# VIT_17s0000g06280 – Geranylgeranyl diphosphate reductase, chloroplastic in Vitis vinifera [F6GT73]

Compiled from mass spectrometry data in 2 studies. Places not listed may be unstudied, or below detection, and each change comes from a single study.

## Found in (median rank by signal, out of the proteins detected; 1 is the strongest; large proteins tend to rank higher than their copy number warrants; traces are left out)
  young leaf (Vitis vinifera with Grapevine red blotch virus)	no. 280 of 2400 (1 study)
  young leaf	no. 430 of 2400 (1 study)
  leaf (Vitis vinifera with Grapevine red blotch virus)	no. 520 of 3000 (1 study)
  leaf	no. 510 of 2900 (1 study)
  berry mesocarp	no. 470 of 1400 (1 study)
  leaf petiole (Vitis vinifera with Grapevine red blotch virus)	no. 2500 of 4000 (1 study)

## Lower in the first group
  berry mesocarp of Niagara Rosada grapevine | veraison vs pre-veraison | 4.5-fold (n=3)